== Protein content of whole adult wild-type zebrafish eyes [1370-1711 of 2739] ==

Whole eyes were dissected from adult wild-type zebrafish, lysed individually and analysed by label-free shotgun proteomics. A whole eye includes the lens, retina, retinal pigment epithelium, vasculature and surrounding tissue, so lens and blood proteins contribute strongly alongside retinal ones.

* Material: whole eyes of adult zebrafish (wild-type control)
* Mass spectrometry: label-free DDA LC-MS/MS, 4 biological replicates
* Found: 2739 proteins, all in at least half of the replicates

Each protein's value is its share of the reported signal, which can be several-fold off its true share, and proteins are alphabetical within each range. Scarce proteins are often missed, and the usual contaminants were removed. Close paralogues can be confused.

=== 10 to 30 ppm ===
* Uncharacterized protein (A0A2R8Q6F5)
* Integrin beta (A0A2R8Q837)
* Glutathione transferase (A0A2R8QDF0)
* Abhydrolase domain-containing 10, depalmitoylase a (abhd10a)
* Abhydrolase domain-containing 14B (abhd14b)
* Medium-chain specific acyl-CoA dehydrogenase, mitochondrial (acadm)
* Acyl-coenzyme A oxidase (acox3)
* Low molecular weight cytosolic acid phosphatase (acp1)
* Acyl-CoA synthetase long chain family member 3a (acsl3a)
* Actin alpha cardiac muscle 1b (actc1b)
* Ag1 (agr1)
* Angiotensin 1-10 (agt)
* Aminoacyl tRNA synthetase complex-interacting multifunctional protein 1a (aimp1a)
* A kinase (PRKA) anchor protein 8-like (akap8l)
* Aldo-keto reductase family 1 member A1-B (akr1a1b)
* 10-formyltetrahydrofolate dehydrogenase (aldh1l2)
* Aldehyde dehydrogenase 5 family, member A1 (succinate-semialdehyde dehydrogenase) (aldh5a1)
* Alpha-1-microglobulin (ambp)
* AMP deaminase (ampd2a)
* Ankyrin 2b, neuronal (ank2b)
* Ankyrin 3a (ank3a)
* Ankyrin 3b (ank3b)
* Acidic (leucine-rich) nuclear phosphoprotein 32 family, member B (anp32b)
* AP-3 complex subunit delta (ap3d1)
* Apolipoprotein C-IV (apoc4)
* Aquaporin 1a (aqp1a.1)
* Aquaporin-4 (aqp4)
* Coatomer subunit delta (arcn1b)
* Arginase (arg2)
* Arp2/3 complex 34 kDa subunit (arpc2)
* cAMP-regulated phosphoprotein 19a (arpp19a)
* Ubiquitin-like-conjugating enzyme ATG3 (atg3)
* Calcium-transporting ATPase (atp2b1a)
* V-type proton ATPase subunit a (atp6v0a1b)
* Bardet-Biedl syndrome 9 (bbs9)
* Pre-mRNA-splicing factor SPF27 (bcas2)
* Bridging integrator 1b (bin1b)
* Bleomycin hydrolase (blmh)
* Biphenyl hydrolase like (bphl)
* Bisphosphate nucleotidase 1 (bpnt1)
* Bri3-binding protein (bri3bp)
* Complement component c3b, tandem duplicate 1 (c3b.1)
* Calumenin-A (calua)
* Calcium/calmodulin-dependent protein kinase 1Db (camk1db)
* F-actin-capping protein subunit alpha (capza1a)
* Catalase (cat)
* Chromobox homolog 3a (HP1 gamma homolog, Drosophila) (cbx3a)
* Coiled-coil domain-containing protein 124 (ccdc124)
* Cadherin-2 (cdh2)
* Carboxylesterase 2b (ces2b)
* Peptidase S1 domain-containing protein (cfi)
* MICOS complex subunit (chchd3a)
* CLIP-associating protein 2 (clasp2)
* Chloride intracellular channel protein (clic2)
* ATP-dependent Clp protease proteolytic subunit (clpp)
* Calponin (cnn2)
* CB1 cannabinoid receptor-interacting protein 1 (cnrip1a)
* CoA synthase (coasy)
* Collagen, type I, alpha 1b (col1a1b)
* Collagen, type XXVIII, alpha 1b (col28a1b)
* Catechol O-methyltransferase B (comtb)
* Catechol-O-methyltransferase domain-containing 1 (comtd1)
* Coatomer subunit beta (copb2)
* COP9 signalosome complex subunit 4 (cops4)
* COP9 signalosome complex subunit 5 (cops5)
* Coronin (coro1cb)
* Cytochrome c oxidase polypeptide Vb (cox5b2)
* Complexin 2 (cplx2l)
* Complexin 4b (cplx4b)
* Complexin 4c (cplx4c)
* cAMP-responsive element-binding protein 1b (creb1b)
* Cysteine-rich protein 1 (crip1)
* Cysteine-rich protein 2 (crip2)
* Crystallin, zeta (quinone reductase) (cryz)
* Casein kinase II subunit beta (csnk2b)
* Cystathionine gamma-lyase (cth)
* Cystathionine gamma-lyase (cthl)
* Cortactin (cttn)
* Coxsackievirus and adenovirus receptor homolog (cxadr)
* NADH-cytochrome b5 reductase (cyb5r1)
* Cytoplasmic FMR1-interacting protein 1 homolog (cyfip1)
* Death-associated protein (dap)
* Dynactin 4 (dctn4)
* Dimethylargininase (ddah2)
* Dolichyl-diphosphooligosaccharide--protein glycosyltransferase 48 kDa subunit (ddost)
* RNA helicase (ddx19)
* Dehydrogenase/reductase (SDR family) member 12 (dhrs12)
* 2-oxoadipate dehydrogenase complex component E1 (dhtkd1)
* Dynamin GTPase (dnm3a)
* Desmoplakin-B (dspb)
* Dynein light intermediate chain (dync1li2)
* Dynein light chain roadblock (dynlrb1)
* Dynein, light chain, Tctex-type 3 (dynlt3)
* Ephrin-B1 (efnb1)
* 116 kDa U5 small nuclear ribonucleoprotein component (eftud2)
* EH-domain containing 1 (ehd1b)
* EH-domain-containing 3 (ehd3)
* Eukaryotic translation initiation factor 3 subunit D (eif3d)
* Eukaryotic translation initiation factor 3 subunit E (eif3eb)
* Eukaryotic translation initiation factor 3 30 kDa subunit (eif3ja)
* Eukaryotic translation initiation factor 3 subunit K (eif3k)
* Endonuclease, polyU-specific 2 (endou2)
* Erythrocyte membrane protein band 4.1-like 3a (epb41l3a)
* Ependymin related protein 1 (epdr1)
* Uncharacterized protein LOC792915 (epn1b)
* Extended synaptotagmin-like protein 1b (esyt1b)
* Eukaryotic peptide chain release factor subunit 1 (etf1b)
* Envoplakin a (evpla)
* EWS RNA-binding protein 1a (ewsr1a)
* Family with sequence similarity 120C (fam120c)
* Farnesyl diphosphate synthase (farnesyl pyrophosphate synthetase, dimethylallyltranstransferase, geranyltranstransferase) (fdps)
* Fibronectin (fn1b)
* Fascin (fscn2a)
* Far upstream element (FUSE)-binding protein 3 (fubp3)
* Neutral alpha-glucosidase AB (ganaba)
* Guanylate-binding protein 1 (gbp1)
* Gc-globulin (gc)
* Gamma-glutamylcyclotransferase (ggctb)
* Geranylgeranyl diphosphate synthase 1 (ggps1)
* Glutamine synthetase (glulb)
* Guanine nucleotide binding protein (G protein), alpha inhibiting activity polypeptide 2 (gnai2a)
* Guanine nucleotide-binding protein subunit gamma (gng12a)
* Glycine N-methyltransferase (gnmt)
* Glycerol-3-phosphate dehydrogenase 1-like protein (gpd1l)
* Glycoprotein M6Aa (gpm6aa)
* Glycoprotein (transmembrane) nmb (gpnmb)
* Actin-depolymerizing factor (gsnb)
* Glutathione-disulfide reductase (gsr)
* Glutathione transferase (gstm.3)
* Enoyl-CoA hydratase (hadhaa)
* HESX homeobox 1 (hesx1)
* 3-hydroxyisobutyrate dehydrogenase (hibadha)
* 3-hydroxyisobutyryl-CoA hydrolase, mitochondrial (hibch)
* 3-hydroxy-3-methylglutarate-CoA lyase (hmgcl)
* Heterogeneous nuclear ribonucleoprotein U-like 1 (hnrnpul1)
* Homeodomain-only protein (hopx)
* Hypoxanthine phosphoribosyltransferase (hprt1l)
* HECT-type E3 ubiquitin transferase (huwe1)
* Isocitrate dehydrogenase (idh3a)
* Isocitrate dehydrogenase (idh3b)
* Insulin-like growth factor 2 mRNA-binding protein 2b (igf2bp2b)
* Inositol-polyphosphate 5-phosphatase (inpp5kb)
* Immunity-related GTPase family, q2 (irgq2)
* Integrin beta (itgb1b)
* Uncharacterized protein KIAA0513 homolog isoform X1 (kiaa0513)
* Kininogen 1 (kng1)
* Leucyl-tRNA synthetase (lars1b)
* Galectin (lgals3b)
* Lipase maturation factor (lmf2b)
* Ig-like domain-containing protein (LOC797620)
* Phosphatidate phosphatase (lpin2)
* U6 snRNA-associated Sm-like protein LSm8 (lsm8)
* Protein mago nashi homolog (magoh)
* Amine oxidase [flavin-containing] (mao)
* Dual specificity mitogen-activated protein kinase kinase 6 (map2k6)
* Mitogen-activated protein kinase (mapk3)
* Microtubule-associated protein RP/EB family member 1 (mapre1b)
* Microtubule-associated protein RP/EB family member 2 (mapre2)
* Myristoylated alanine-rich protein kinase C substrate b (marcksb)
* Myelin basic protein (mbpa)
* Melanoma cell adhesion molecule b (mcamb)
* Methylcrotonoyl-CoA carboxylase 1 (alpha) (mccc1)
* Major histocompatibility complex class I ZAA (mhc1zaa)
* Aquaporin-0b (mipb)
* 39S ribosomal protein L9, mitochondrial (mrpl9)
* Uncharacterized protein LOC503755 (msi1a)
* Musashi RNA-binding protein 1 (msi1b)
* Musashi RNA-binding protein 2b (msi2b)
* NADH-ubiquinone oxidoreductase chain 2 (mt-nd2)
* Mitochondrial carrier homolog 2 (mtch2)
* Myosin, light chain 10, regulatory (myl10)
* Myosin XVIIIAb (myo18ab)
* Myosin VAa (myo5aa)
* N-ethylmaleimide sensitive fusion protein attachment protein alpha (napab)
* Neurocalcin-delta A (ncalda)
* NADH dehydrogenase [ubiquinone] 1 alpha subcomplex subunit 12 (ndufa12)
* Nebulin (neb)
* Cysteine desulfurase, mitochondrial (nfs1)
* NFU1 iron-sulfur cluster scaffold homolog, mitochondrial (nfu1)
* Non-POU domain-containing, octamer-binding (nono)
* NOVA alternative-splicing regulator 2 (nova2)
* NPL4 homolog, ubiquitin recognition factor (nploc4)
* Neuroplastin a (nptna)
* Neuronal cell adhesion molecule a (nrcama)
* 5-nucleotidase, cytosolic IB b (nt5c1bb)
* Neurotrimin (ntm)
* Nuclear distribution protein C homolog (nudc)
* Oxoglutarate dehydrogenase-like (ogdhl)
* Mimecan (ognb)
* 5-oxoprolinase, ATP-hydrolysing (oplah)
* Ubiquitinyl hydrolase 1 (otub1b)
* Poly(A)-binding protein, nuclear 1 (pabpn1)
* Platelet-activating factor acetylhydrolase, isoform Ib, gamma subunit (pafah1b3)
* AIR carboxylase (paics)
* Propionyl-CoA carboxylase subunit beta (pccb)
* Piccolo presynaptic cytomatrix protein a (pcloa)
* Pcp4a (pcp4a)
* Programmed cell death 5 (pdcd5)
* Programmed cell death 6 (pdcd6)
* Protein disulfide isomerase family A, member 5 (pdia5)
* Sister chromatid cohesion protein PDS5 homolog A (pds5a)
* PDS5 cohesin-associated factor B (pds5b)
* 15 kDa phosphoprotein enriched in astrocytes (pea15)
* Prefoldin subunit 1 (pfdn1)
* Prefoldin subunit 6 (pfdn6)
* ATP-dependent 6-phosphofructokinase (pfkma)
* Uncharacterized protein (pitpnab)
* Phosphatidylinositol transfer protein, beta,-like (pitpnbl)
* Purine nucleoside phosphorylase (pnp6)
* Peptidylprolyl isomerase D (ppid)
* Protein phosphatase type 2C beta (ppm1ba)
* Protein phosphatase, Mg2+/Mn2+-dependent, 1E (ppm1e)
* Protein phosphatase, Mg2+/Mn2+-dependent, 1G (ppm1g)
* Serine/threonine-protein phosphatase (ppp2cab)
* Serine/threonine-protein phosphatase (ppp5c)
* Palmitoyl-protein hydrolase 1 (ppt1)
* cAMP-dependent protein kinase catalytic subunit beta (prkacbb)
* Glucosidase 2 subunit beta (prkcsh)
* Interferon-inducible double-stranded RNA-dependent protein kinase activator A homolog (prkra)
* Ribose-phosphate diphosphokinase (prps1a)
* Ribose-phosphate diphosphokinase (prps1b)
* Proteasome subunit beta (psmb3)
* Proteasome subunit beta (psmb6)
* 26S proteasome non-ATPase regulatory subunit 11B (psmd11b)
* Proteasome (Prosome, macropain) 26S subunit, non-ATPase, 12 (psmd12)
* 26S proteasome non-ATPase regulatory subunit 6 (psmd6)
* Proteasome activator subunit 3 (psme3)
* Prostaglandin D2 synthase b, tandem duplicate 2 (ptgdsb.2)
* Prostaglandin E synthase 3a (cytosolic) (ptges3a)
* Non-specific protein-tyrosine kinase (ptk2ba)
* Sulfhydryl oxidase (qsox1)
* Ras-related protein Rab-18-B (rab18b)
* Small monomeric GTPase (rab27a)
* RAB32a, member RAS oncogene family (rab32a)
* RAB8A, member RAS oncogene family (rab8a)
* Rac family small GTPase 2 (rac2)
* UV excision repair protein RAD23 (rad23aa)
* RAN-binding protein 3b (ranbp3b)
* RAP1A, member of RAS oncogene family (rap1aa)
* Ras homolog, mTORC1-binding-like 1 (rhebl1)
* Rho-related GTP-binding protein RhoA-C (rhoac)
* Protein XRP2 (rp2)
* Ribulose-phosphate 3-epimerase (rpe)
* Ribosomal protein L15 (rpl15)
* Ribosomal protein L18 (rpl18)
* Large ribosomal subunit protein eL20 (rpl18a)
* Ribosomal protein S14 (rps14)
* 40S ribosomal protein S15 (rps15)
* Rapunzel 5 (rpz5)
* Reticulon (rtn1b)
* Reticulon-4-interacting protein 1 homolog, mitochondrial (rtn4ip1)
* RUN and FYVE domain-containing 3 (rufy3)
* RuvB-like helicase (ruvbl2)
* S100 calcium-binding protein U (s100u)
* Scaffold attachment factor B (safb)
* SAP domain-containing ribonucleoprotein (sarnp)
* Sb:cb37 (sb:cb37)
* Secretory carrier-associated membrane protein (scamp1)
* Scavenger receptor class B, member 2c (scarb2c)
* Selenocysteine lyase (scly)
* Secernin-2 (scrn2)
* Secernin-3 (scrn3)
* Protein transport protein Sec23A (sec23a)
* Selenoprotein F (selenof)
* Selenoprotein J (selenoj)
* Selenoprotein U 1a (selenou1a)
* Septin 10 (sept10)
* Septin-type G domain-containing protein (sept4b)
* Septin 9b (sept9b)
* SERPINE1 mRNA-binding protein 1b (serbp1b)
* Serpin peptidase inhibitor, clade D (heparin cofactor), member 1 (serpind1)
* Collagen-binding protein (serpinh1a)
* Splicing factor 3b, subunit 1 (sf3b1)
* Aminopeptidase (si:ch211-106j24.1)
* si:ch211-113g11.6
* si:ch211-129p13.1
* Si:ch211-76l23.4 (si:ch211-76l23.4)
* Si:dkey-51e6.1 (si:dkey-51e6.1)
* Si:dkey-84h14.2 (si:dkey-84h14.2)
* Si:dkey-90m5.4 (si:dkey-90m5.4)
* Solute carrier family 12 member 2 (slc12a2)
* Solute carrier family 17 member 7b (slc17a7b)
* Solute carrier family 25 member 18 (slc25a18)
* Mitochondrial adenyl nucleotide antiporter SLC25A24 (slc25a24)
* Solute carrier family 32 (GABA vesicular transporter), member 1 (slc32a1)
* Anion exchange protein (slc4a4a)
* Transporter (slc6a9)
* SRA stem-loop-interacting RNA-binding protein (slirp)
* Structural maintenance of chromosomes protein 5 (smc5)
* U6 snRNA-associated Sm-like protein LSm2 (smx5)
* U1 small nuclear ribonucleoprotein A (snrpa)
* Small nuclear ribonucleoprotein Sm D2 (snrpd2)
* Sorting nexin 12 (snx12)
* Sorting nexin (snx5)
* Sperm-associated antigen 7 homolog (spag7)
* Spermidine synthase (srm)
* Serrate RNA effector molecule homolog (srrt)
* Serine/arginine-rich splicing factor 2 (srsf2a)
* Serine and arginine-rich-splicing factor 3b (srsf3b)
* Serine and arginine-rich-splicing factor 4 (srsf4)
* Serine and arginine-rich-splicing factor 5b (srsf5b)
* Single-stranded DNA-binding protein, mitochondrial (ssbp1)
* Signal sequence receptor subunit delta (ssr4)
* Serine/threonine kinase receptor-associated protein (strap)
* Syntaxin-binding protein 3 (stxbp3)
* Synapsin I (syn1)
* Threonyl-tRNA synthetase (tars1)
* Tudor domain-containing protein 7B (tdrd7b)
* Transforming growth factor-beta-induced protein ig-h3 (tgfbi)
* Cytotoxic granule-associated RNA-binding protein 1,-like (tia1l)
* Mitochondrial import inner membrane translocase subunit Tim13 (timm13)
* Mitochondrial import inner membrane translocase subunit TIM44 (timm44)
* Transmembrane emp24 domain trafficking protein 2 (tmed2)
* Thymopoietin (tmpoa)
* Thymosin beta (tmsb2)
* Transportin 2 (importin 3, karyopherin beta 2b) (tnpo2)
* Thiopurine S-methyltransferase (tpmt.1)
* Tripeptidyl-peptidase 2 (tpp2)
* Nucleoprotein TPR (tpra)
* TNF receptor-associated protein 1 (trap1)
* Tetratricopeptide repeat protein 19, mitochondrial (ttc19)
* Thioredoxin domain-containing protein 17 (txndc17)
* Thioredoxin-disulfide reductase (txnrd3)
* Ubiquinol-cytochrome c reductase complex assembly factor 1 (uqcc1)
* Uroporphyrinogen decarboxylase (urod)
* General vesicular transport factor p115 (uso1)
* Ubiquitin carboxyl-terminal hydrolase (usp14)
* Ubiquitin specific protease 9 (usp9)
* Valyl-tRNA synthetase (vars1)
* Metavinculin (vcla)
* ESCRT-II complex subunit VPS25 (vps25)
* Phosvitin (vtg3)
* Uncharacterized protein KIAA1143 homolog (wu:fa20b03)
* Uncharacterized protein LOC550501 precursor (wu:fi32a11)
* wu:fk65c09
* Synaptobrevin homolog YKT6 (ykt6)
* Wiskott-Aldrich syndrome protein family member (zgc:109889)
* zgc:110339
* Rab GDP dissociation inhibitor (zgc:112334)
* Lysozyme g (zgc:162941)
* Zgc:92380 (zgc:92380)
* Zinc finger protein 346 (znf346)